BRINP2 – BMP/retinoic acid-inducible neural-specific protein 2, Homo sapiens

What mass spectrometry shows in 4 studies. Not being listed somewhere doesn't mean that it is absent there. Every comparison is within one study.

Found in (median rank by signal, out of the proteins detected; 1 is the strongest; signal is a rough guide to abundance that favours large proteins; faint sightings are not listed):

  SCC61 cells	no. 820 of 3300 (1 study)
  SQ20B cells	no. 1100 of 3200 (1 study)
  JSQ-3 cells	no. 1400 of 3300 (1 study)
  brain	no. 4100 of 6300 (1 study)
  prefrontal cortex	no. 5100 of 8500 (1 study)

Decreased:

  compound T (48 h) vs DMSO, in human NCI-H660 cells: 1.7-fold (n=3)